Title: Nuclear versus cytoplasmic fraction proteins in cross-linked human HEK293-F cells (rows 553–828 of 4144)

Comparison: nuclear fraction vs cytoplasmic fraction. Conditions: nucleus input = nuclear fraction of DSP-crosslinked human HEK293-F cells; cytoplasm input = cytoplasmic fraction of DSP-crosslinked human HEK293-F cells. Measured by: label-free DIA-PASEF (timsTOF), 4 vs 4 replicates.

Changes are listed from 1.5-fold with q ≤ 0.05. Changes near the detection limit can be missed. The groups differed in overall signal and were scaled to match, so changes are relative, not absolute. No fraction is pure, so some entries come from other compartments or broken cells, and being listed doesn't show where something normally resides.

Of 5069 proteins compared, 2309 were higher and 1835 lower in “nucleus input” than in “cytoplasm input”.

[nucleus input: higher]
Gene name,Accession,Protein,Fold change,Replicates agreeing,q
SMARCA5,O60264,SWI/SNF-related matrix-associated actin-dependent regulator of chromatin subfamily A member 5,19x,4/4,7e-13
ATAD3A,Q9NVI7,ATPase family AAA domain-containing protein 3A,19x,4/4,1e-11
RADX,Q6NSI4,RPA-related protein RADX,19x,4/4,4e-13
UTP4,Q969X6,U3 small nucleolar RNA-associated protein 4 homolog,19x,4/4,4e-10
RBM17,Q96I25,Splicing factor 45,18x,4/4,5e-13
RPS19BP1,Q86WX3,Active regulator of SIRT1,18x,4/4,2e-12
UTP18,Q9Y5J1,U3 small nucleolar RNA-associated protein 18 homolog,18x,4/4,3e-11
HNRNPF,P52597,Heterogeneous nuclear ribonucleoprotein F,18x,4/4,5e-13
CACTIN,Q8WUQ7,Splicing factor Cactin,18x,4/4,7e-07
CTCF,P49711,Transcriptional repressor CTCF,18x,4/4,3e-10
SRSF2,Q01130,Serine/arginine-rich splicing factor 2,18x,4/4,6e-09
PRPF8,Q6P2Q9,Pre-mRNA-processing-splicing factor 8,18x,4/4,5e-13
NCOR1,H0Y459,Nuclear receptor corepressor 1,18x,4/4,2e-11
SF3B4,Q15427,Splicing factor 3B subunit 4,17x,4/4,5e-12
HNRNPU,Q00839,Heterogeneous nuclear ribonucleoprotein U,17x,4/4,4e-13
RNF2,Q99496,E3 ubiquitin-protein ligase RING2,17x,4/4,1e-11
CDC5L,Q99459,Cell division cycle 5-like protein,17x,4/4,3e-13
RCL1,Q9Y2P8,RNA 3'-terminal phosphate cyclase-like protein,17x,4/4,4e-10
TRIM24,O15164,Transcription intermediary factor 1-alpha,17x,4/4,3e-10
HNRNPH1,P31943,Heterogeneous nuclear ribonucleoprotein H,17x,4/4,2e-12
HNRNPDL,O14979,Heterogeneous nuclear ribonucleoprotein D-like,17x,4/4,8e-13
DMAP1,Q9NPF5,DNA methyltransferase 1-associated protein 1,17x,4/4,5e-11
NOP2,P46087,28S rRNA (cytosine(4447)-C(5))-methyltransferase,17x,4/4,9e-12
SETD1A,O15047,Histone-lysine N-methyltransferase SETD1A,17x,4/4,1e-10
POLR2A,A0AAG2TJB2,DNA-directed RNA polymerase subunit,17x,4/4,7e-13
NES,P48681,Nestin,17x,4/4,2e-12
NKRF,A0A8I5KX72,NF-kappa-B-repressing factor,17x,4/4,2e-10
TOP2A,P11388,DNA topoisomerase 2-alpha,16x,4/4,1e-12
TRIM27,P14373,Zinc finger protein RFP,16x,4/4,3e-11
HMGA1,P17096,High mobility group protein HMG-I/HMG-Y,16x,4/4,4e-09
SF3B1,O75533,Splicing factor 3B subunit 1,16x,4/4,5e-13
RING1,Q06587,E3 ubiquitin-protein ligase RING1,16x,4/4,2e-10
STAG2,Q8N3U4,Cohesin subunit SA-2,16x,4/4,2e-12
DGCR8,Q8WYQ5,Microprocessor complex subunit DGCR8,16x,4/4,1e-10
TLE3,Q04726,Transducin-like enhancer protein 3,16x,4/4,2e-12
SNRPA,P09012,U1 small nuclear ribonucleoprotein A,16x,4/4,5e-13
LAS1L,Q9Y4W2,Ribosomal biogenesis protein LAS1L,16x,4/4,1e-12
SMARCC2,Q8TAQ2,SWI/SNF complex subunit SMARCC2,16x,4/4,1e-12
NOP56,O00567,Nucleolar protein 56,16x,4/4,1e-12
NEFL,P07196,Neurofilament light polypeptide,16x,4/4,2e-11
PSPC1,Q8WXF1,Paraspeckle component 1,16x,4/4,5e-13
SNIP1,Q8TAD8,Smad nuclear-interacting protein 1,16x,4/4,2e-09
KHSRP,Q92945,Far upstream element-binding protein 2,16x,4/4,6e-13
SMC3,Q9UQE7,Structural maintenance of chromosomes protein 3,16x,4/4,1e-12
HNRNPR,O43390,Heterogeneous nuclear ribonucleoprotein R,16x,4/4,8e-13
PRPF19,Q9UMS4,Pre-mRNA-processing factor 19,15x,4/4,5e-13
SUZ12,Q15022,Polycomb protein SUZ12,15x,4/4,4e-12
NOL9,Q5SY16,Polynucleotide 5'-hydroxyl-kinase NOL9,15x,4/4,1e-11
SATB2,Q9UPW6,DNA-binding protein SATB2,15x,4/4,9e-11
RPRD2,Q5VT52,Regulation of nuclear pre-mRNA domain-containing protein 2,15x,4/4,9e-12
PIAS2,O75928,E3 SUMO-protein ligase PIAS2,15x,4/4,5e-12
EP400,Q96L91,E1A-binding protein p400,15x,4/4,1e-08
TLE4,Q04727,Transducin-like enhancer protein 4,15x,4/4,4e-10
PRPF4,O43172,U4/U6 small nuclear ribonucleoprotein Prp4,15x,4/4,6e-13
SRCAP,Q6ZRS2,Helicase SRCAP,15x,4/4,5e-12
GATAD2B,Q8WXI9,Transcriptional repressor p66-beta,15x,4/4,6e-12
RBM26,A0A087X0H9,RNA-binding protein 26,15x,4/4,5e-12
CPSF6,Q16630,Cleavage and polyadenylation specificity factor subunit 6,15x,4/4,8e-13
MED24,O75448,Mediator of RNA polymerase II transcription subunit 24,15x,4/4,2e-11
SMARCA4,P51532,SWI/SNF-related matrix-associated actin-dependent regulator of chromatin subfamily A member 4,15x,4/4,3e-12
LIN54,Q6MZP7,Protein lin-54 homolog,14x,4/4,4e-10
SMARCD2,Q92925,SWI/SNF-related matrix-associated actin-dependent regulator of chromatin subfamily D member 2,14x,4/4,9e-09
DDX10,Q13206,Probable ATP-dependent RNA helicase DDX10,14x,4/4,5e-09
DDX56,Q9NY93,Probable ATP-dependent RNA helicase DDX56,14x,4/4,8e-12
ILF3,Q12906,Interleukin enhancer-binding factor 3,14x,4/4,4e-13
RBM4,Q9BWF3,RNA-binding protein 4,14x,4/4,2e-12
PWP2,Q15269,Periodic tryptophan protein 2 homolog,14x,4/4,9e-12
SF3B2,Q13435,Splicing factor 3B subunit 2,14x,4/4,2e-12
SMARCD1,Q96GM5,SWI/SNF-related matrix-associated actin-dependent regulator of chromatin subfamily D member 1,14x,4/4,6e-12

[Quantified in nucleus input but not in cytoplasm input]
Symbol,Protein id,Name,Replicates detected
CHCHD6,Q9BRQ6,MICOS complex subunit MIC25,4/4
MBD2,Q9UBB5,Methyl-CpG-binding domain protein 2,4/4
AFF4,Q9UHB7,AF4/FMR2 family member 4,4/4
SAP130,A0A2R8YDB8,Sin3A associated protein 130,4/4
PHF12,Q96QT6,PHD finger protein 12,4/4
GPATCH8,Q9UKJ3,G patch domain-containing protein 8,4/4
PHC1,P78364,Polyhomeotic-like protein 1,4/4
CBX2,Q14781,Chromobox protein homolog 2,4/4
TMEM201,Q5SNT2,Transmembrane protein 201,4/4
DNTTIP1,Q9H147,Deoxynucleotidyltransferase terminal-interacting protein 1,4/4
SETD2,Q9BYW2,Histone-lysine N-methyltransferase SETD2,4/4
TLE5,Q08117,TLE family member 5,4/4
URB1,O60287,Nucleolar pre-ribosomal-associated protein 1,4/4
CHD7,Q9P2D1,Chromodomain-helicase-DNA-binding protein 7,4/4
REXO1,Q8N1G1,RNA exonuclease 1 homolog,4/4
STAG1,Q8WVM7,Cohesin subunit SA-1,4/4
NFIC,P08651,Nuclear factor 1 C-type,4/4
KIF20B,Q96Q89,Kinesin-like protein KIF20B,4/4
PHRF1,Q9P1Y6,PHD and RING finger domain-containing protein 1,4/4
MED13,Q9UHV7,Mediator of RNA polymerase II transcription subunit 13,4/4
TAF10,Q12962,Transcription initiation factor TFIID subunit 10,4/4
MAX,P61244,Protein max,4/4
UQCRQ,O14949,Cytochrome b-c1 complex subunit 8,4/4
HIC2,Q96JB3,Hypermethylated in cancer 2 protein,4/4
RBM45,Q8IUH3,RNA-binding protein 45,4/4
BEND3,Q5T5X7,BEN domain-containing protein 3,4/4
THAP11,Q96EK4,THAP domain-containing protein 11,4/4
NEPRO,Q6NW34,Nucleolus and neural progenitor protein,4/4
MYC,P01106,Myc proto-oncogene protein,4/4
TFAP2A,P05549,Transcription factor AP-2-alpha,4/4
SENP1,Q9P0U3,Sentrin-specific protease 1,4/4
MORC4,Q8TE76,MORC family CW-type zinc finger protein 4,4/4
PHF8,H0Y3N9,Histone lysine demethylase PHF8,4/4
SUV39H1,O43463,Histone-lysine N-methyltransferase SUV39H1,4/4
DDX31,Q9H8H2,ATP-dependent DNA helicase DDX31,4/4
MED8,Q96G25,Mediator of RNA polymerase II transcription subunit 8,4/4
VPS72,Q15906,Vacuolar protein sorting-associated protein 72 homolog,4/4
AFF1,P51825,AF4/FMR2 family member 1,4/4
INTS10,Q9NVR2,Integrator complex subunit 10,4/4
SIN3B,O75182,Paired amphipathic helix protein Sin3b,4/4
PIAS3,Q9Y6X2,E3 SUMO-protein ligase PIAS3,4/4
RPF1,Q9H9Y2,Ribosome production factor 1,4/4
ZNF362,Q5T0B9,Zinc finger protein 362,4/4
MTF2,Q9Y483,Metal-response element-binding transcription factor 2,4/4
WDR76,Q9H967,WD repeat-containing protein 76,4/4
NSMCE3,Q96MG7,Non-structural maintenance of chromosomes element 3 homolog,4/4
MAK16,Q9BXY0,Protein MAK16 homolog,4/4
MPPED2,Q15777,Metallophosphoesterase MPPED2,4/4
FIZ1,Q96SL8,Flt3-interacting zinc finger protein 1,4/4
FAM76A,Q8TAV0,Protein FAM76A,4/4
PIAS1,O75925,E3 SUMO-protein ligase PIAS1,4/4
ATAD2,Q6PL18,ATPase family AAA domain-containing protein 2,4/4
ASH1L,Q9NR48,Histone-lysine N-methyltransferase ASH1L,4/4
HOMEZ,Q8IX15,Homeobox and leucine zipper protein Homez,4/4
MCRS1,Q96EZ8,Microspherule protein 1,4/4
ZIC2,O95409,Zinc finger protein ZIC 2,4/4
AHDC1,Q5TGY3,Transcription factor Gibbin,4/4
TADA2B,Q86TJ2,Transcriptional adapter 2-beta,4/4
ARID2,Q68CP9,AT-rich interactive domain-containing protein 2,4/4
MECOM,Q03112,Histone-lysine N-methyltransferase MECOM,4/4
ELL,P55199,RNA polymerase II elongation factor ELL,4/4
MBIP,Q9NS73,MAP3K12-binding inhibitory protein 1,4/4
MBD1,A0A0A0MS90,Methyl-CpG-binding domain protein 1,4/4
PDCD7,Q8N8D1,Programmed cell death protein 7,4/4
WDR46,O15213,WD repeat-containing protein 46,4/4
PCGF1,Q9BSM1,Polycomb group RING finger protein 1,4/4
CDCA8,Q53HL2,Borealin,4/4
FOXP4,Q8IVH2,Forkhead box protein P4,4/4
MCM9,Q9NXL9,DNA helicase MCM9,4/4

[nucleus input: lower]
Gene name,Accession,Description,Fold change,Replicates agreeing,q
GSPT1,P15170,Eukaryotic peptide chain release factor GTP-binding subunit ERF3A,9.7x,4/4,1e-09
HYOU1,Q9Y4L1,Hypoxia up-regulated protein 1,9.6x,4/4,1e-10
PTGES3,Q15185,Prostaglandin E synthase 3,9.6x,4/4,1e-12
AK1,P00568,Adenylate kinase isoenzyme 1,9.5x,2/2,5e-10
TTC1,Q99614,Tetratricopeptide repeat protein 1,9.5x,4/4,4e-10
ACO1,P21399,Cytoplasmic aconitate hydratase,9.5x,3/3,1e-07
PPA1,Q15181,Inorganic pyrophosphatase,9.5x,4/4,7e-12
FAH,P16930,Fumarylacetoacetase,9.5x,3/3,6e-10
ADH5,P11766,Alcohol dehydrogenase class-3,9.5x,4/4,5e-12
ACOT13,Q9NPJ3,Acyl-coenzyme A thioesterase 13,9.4x,4/4,3e-11
NARS1,O43776,"Asparagine--tRNA ligase, cytoplasmic",9.4x,4/4,2e-10
GDI2,P50395,Rab GDP dissociation inhibitor beta,9.3x,4/4,3e-12
CRABP2,P29373,Cellular retinoic acid-binding protein 2,9.2x,4/4,2e-12
LETM1,O95202,Mitochondrial proton/calcium exchanger protein,9.2x,4/4,3e-09
MMUT,P22033,"Methylmalonyl-CoA mutase, mitochondrial",9.2x,3/3,2e-09
PAICS,P22234,Bifunctional phosphoribosylaminoimidazole carboxylase/phosphoribosylaminoimidazole succinocarboxamide synthetase,9.2x,4/4,2e-12
TUBB,P07437,Tubulin beta chain,9.1x,4/4,3e-12
GGCT,O75223,Gamma-glutamylcyclotransferase,9.1x,4/4,8e-09
CZIB,Q9NWV4,CXXC motif containing zinc binding protein,9.1x,4/4,5e-11
EIF3J,O75822,Eukaryotic translation initiation factor 3 subunit J,9.1x,3/3,1e-09
GAPDH,P04406,Glyceraldehyde-3-phosphate dehydrogenase,9.1x,4/4,2e-12
AHSA1,O95433,Activator of 90 kDa heat shock protein ATPase homolog 1,9.1x,4/4,1e-12
NDRG3,Q9UGV2,Protein NDRG3,9x,4/4,1e-10
EML4,Q9HC35,Echinoderm microtubule-associated protein-like 4,9x,4/4,5e-11
FABP5,Q01469,Fatty acid-binding protein 5,9x,3/3,3e-10
GNL1,P36915,Guanine nucleotide-binding protein-like 1,9x,4/4,3e-10
PLD3,Q8IV08,5'-3' exonuclease PLD3,8.9x,4/4,3e-11
PDIA4,P13667,Protein disulfide-isomerase A4,8.9x,4/4,8e-12
ANXA3,P12429,Annexin A3,8.9x,4/4,1e-11
IDH3A,P50213,"Isocitrate dehydrogenase [NAD] subunit alpha, mitochondrial",8.9x,4/4,6e-12
MDH2,P40926,"Malate dehydrogenase, mitochondrial",8.9x,4/4,2e-11
CYRIB,Q9NUQ9,CYFIP-related Rac1 interactor B,8.8x,4/4,2e-11
MANF,P55145,Mesencephalic astrocyte-derived neurotrophic factor,8.8x,2/2,3e-10
GPX1,P07203,Glutathione peroxidase 1,8.8x,4/4,5e-09
ETFB,P38117,Electron transfer flavoprotein subunit beta,8.7x,4/4,2e-10
UFM1,P61960,Ubiquitin-fold modifier 1,8.7x,4/4,3e-10
ETHE1,O95571,"Persulfide dioxygenase ETHE1, mitochondrial",8.7x,2/2,1e-09
GFUS,Q13630,GDP-L-fucose synthase,8.6x,2/2,3e-09
HSPE1,P61604,"10 kDa heat shock protein, mitochondrial",8.6x,4/4,1e-09
ALDH7A1,P49419,Alpha-aminoadipic semialdehyde dehydrogenase,8.6x,4/4,7e-13
PSAT1,Q9Y617,Phosphoserine aminotransferase,8.6x,4/4,1e-10
FKBP3,Q00688,Peptidyl-prolyl cis-trans isomerase FKBP3,8.5x,4/4,3e-10
YARS1,P54577,"Tyrosine--tRNA ligase, cytoplasmic",8.5x,4/4,2e-12
TUBA4A,P68366,Tubulin alpha-4A chain,8.5x,4/4,6e-12
FKBP4,Q02790,Peptidyl-prolyl cis-trans isomerase FKBP4,8.4x,4/4,8e-13
EEF2,P13639,Elongation factor 2,8.4x,4/4,2e-12
LTA4H,P09960,Leukotriene A-4 hydrolase,8.3x,4/4,1e-12
THOP1,P52888,Thimet oligopeptidase,8.3x,4/4,3e-10
CAPNS1,P04632,Calpain small subunit 1,8.3x,4/4,1e-10
AKR1A1,P14550,Aldo-keto reductase family 1 member A1,8.3x,4/4,1e-10
SERPINB6,P35237,Serpin B6,8.3x,4/4,5e-12
CNDP2,Q96KP4,Cytosolic non-specific dipeptidase,8.3x,3/3,5e-11
LONP1,K7EJE8,"Lon protease homolog, mitochondrial",8.3x,4/4,2e-11
PEBP1,P30086,Phosphatidylethanolamine-binding protein 1,8.3x,4/4,8e-13
CDV3,Q9UKY7,Protein CDV3 homolog,8.2x,4/4,6e-11
CD81,P60033,CD81 antigen,8.2x,3/3,2e-07
CAPN2,P17655,Calpain-2 catalytic subunit,8.2x,4/4,3e-10
GRHPR,Q9UBQ7,Glyoxylate reductase/hydroxypyruvate reductase,8.2x,4/4,5e-12
BPNT1,O95861,"3'(2'),5'-bisphosphate nucleotidase 1",8.1x,4/4,1e-09
ACOT7,O00154,Cytosolic acyl coenzyme A thioester hydrolase,8.1x,4/4,3e-12
PGM1,P36871,Phosphoglucomutase-1,8.1x,4/4,2e-11
LRRC47,Q8N1G4,Leucine-rich repeat-containing protein 47,8x,4/4,7e-12
PBDC1,Q9BVG4,Protein PBDC1,8x,4/4,4e-11
GART,P22102,Trifunctional purine biosynthetic protein adenosine-3,8x,4/4,2e-12
PAFAH1B3,Q15102,Platelet-activating factor acetylhydrolase IB subunit alpha1,8x,4/4,1e-10
UROD,P06132,Uroporphyrinogen decarboxylase,8x,4/4,4e-09
AKT1S1,Q96B36,Proline-rich AKT1 substrate 1,8x,4/4,4e-11
NAP1L4,Q99733,Nucleosome assembly protein 1-like 4,8x,4/4,7e-12
PPP1R7,Q15435,Protein phosphatase 1 regulatory subunit 7,8x,3/3,1e-10

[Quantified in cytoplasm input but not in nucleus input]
Gene name,Protein id,Protein name,Replicates detected
EML2,O95834,Echinoderm microtubule-associated protein-like 2,4/4
FUCA2,Q9BTY2,Plasma alpha-L-fucosidase,4/4
PPM1F,P49593,Protein phosphatase 1F,4/4
FNTA,P49354,Protein farnesyltransferase/geranylgeranyltransferase type-1 subunit alpha,4/4
C15orf38-AP3S2,A0A0A6YYH1,Arpin,4/4
ASAH1,Q13510,Acid ceramidase,4/4
NUBP1,P53384,Cytosolic Fe-S cluster assembly factor NUBP1,4/4
MIPEP,Q99797,Mitochondrial intermediate peptidase,4/4
IRF3,Q14653,Interferon regulatory factor 3,4/4
TARS3,A2RTX5,"Threonine--tRNA ligase 2, cytoplasmic",4/4
MTPN,P58546,Myotrophin,4/4
DCTPP1,Q9H773,dCTP pyrophosphatase 1,4/4
PRCP,P42785,Lysosomal Pro-X carboxypeptidase,4/4
NUDT9,Q9BW91,"ADP-ribose pyrophosphatase, mitochondrial",4/4
EHD3,Q9NZN3,EH domain-containing protein 3,4/4
SUMF2,Q8NBJ7,Inactive C-alpha-formylglycine-generating enzyme 2,4/4
RABEP2,Q9H5N1,Rab GTPase-binding effector protein 2,4/4
LZTFL1,Q9NQ48,Leucine zipper transcription factor-like protein 1,4/4
CNPY3,Q9BT09,Protein canopy homolog 3,4/4
SCRN2,Q96FV2,Secernin-2,4/4
HDHD3,Q9BSH5,Haloacid dehalogenase-like hydrolase domain-containing protein 3,4/4
CDC123,O75794,Translation initiation factor eIF2 assembly protein,4/4
SCRN3,Q0VDG4,Secernin-3,4/4
STK11IP,Q8N1F8,Serine/threonine-protein kinase 11-interacting protein,4/4
MTCL2,O94964,Microtubule cross-linking factor 2,4/4
ELMOD2,Q8IZ81,ELMO domain-containing protein 2,4/4
TPP1,O14773,Tripeptidyl-peptidase 1,4/4
MOCS2,O96007,Molybdopterin synthase catalytic subunit,4/4
GABARAP,O95166,Gamma-aminobutyric acid receptor-associated protein,4/4
QNG1,Q5T6V5,Queuosine 5'-phosphate N-glycosylase/hydrolase,4/4
DPH2,Q9BQC3,2-(3-amino-3-carboxypropyl)histidine synthase subunit 2,4/4
ATL2,Q8NHH9,Atlastin-2,4/4
MTHFR,P42898,Methylenetetrahydrofolate reductase (NADPH),4/4
MRRF,Q96E11,"Ribosome-recycling factor, mitochondrial",4/4
PUDP,Q08623,Pseudouridine-5'-phosphatase,4/4
DDHD2,O94830,Triacylglycerol hydrolase DDHD2,4/4
ZNF330,Q9Y3S2,Zinc finger protein 330,4/4
ASRGL1,Q7L266,Isoaspartyl peptidase/L-asparaginase,4/4
FADS2,O95864,Acyl-CoA 6-desaturase,4/4
ABHD11,Q8NFV4,sn-1-specific diacylglycerol lipase ABHD11,4/4
SGSH,P51688,N-sulphoglucosamine sulphohydrolase,4/4
CD9,P21926,CD9 antigen,4/4
UBE2G1,P62253,Ubiquitin-conjugating enzyme E2 G1,4/4
ERAP1,Q9NZ08,Endoplasmic reticulum aminopeptidase 1,4/4
SORL1,Q92673,Sortilin-related receptor,4/4
SWAP70,Q9UH65,Switch-associated protein 70,4/4
CTH,P32929,Cystathionine gamma-lyase,4/4
MTRR,Q9UBK8,Methionine synthase reductase,4/4
TRIP10,Q15642,Cdc42-interacting protein 4,4/4
GBA1,P04062,Lysosomal acid glucosylceramidase,4/4
TOM1L2,Q6ZVM7,TOM1-like protein 2,4/4
CARS2,Q9HA77,"Probable cysteine--tRNA ligase, mitochondrial",4/4
PPP1R14B,Q96C90,Protein phosphatase 1 regulatory subunit 14B,4/4
BPHL,Q86WA6,Serine hydrolase BPHL,4/4
SELENBP1,Q13228,Methanethiol oxidase,4/4
ACOT1,Q86TX2,Acyl-coenzyme A thioesterase 1,4/4
NUDT2,P50583,Bis(5'-nucleosyl)-tetraphosphatase [asymmetrical],4/4
TXNRD2,Q9NNW7,"Thioredoxin reductase 2, mitochondrial",4/4
BRAF,A0A2R8Y8E0,non-specific serine/threonine protein kinase,4/4
MAP1A,P78559,Microtubule-associated protein 1A,4/4
ETFDH,Q16134,"Electron transfer flavoprotein-ubiquinone oxidoreductase, mitochondrial",4/4
IFIT5,Q13325,Interferon-induced protein with tetratricopeptide repeats 5,4/4
MTO1,Q9Y2Z2,"5-taurinomethyluridine-[tRNA] synthase subunit MTO1, mitochondrial",4/4
GPCPD1,Q9NPB8,Glycerophosphocholine phosphodiesterase GPCPD1,4/4
CD151,P48509,CD151 antigen,4/4
AP1S3,Q96PC3,AP-1 complex subunit sigma-3,4/4
FAR1,Q8WVX9,Fatty acyl-CoA reductase 1,4/4
ITPK1,Q13572,Inositol-tetrakisphosphate 1-kinase,4/4
SERF2,P84101,Small EDRK-rich factor 2,4/4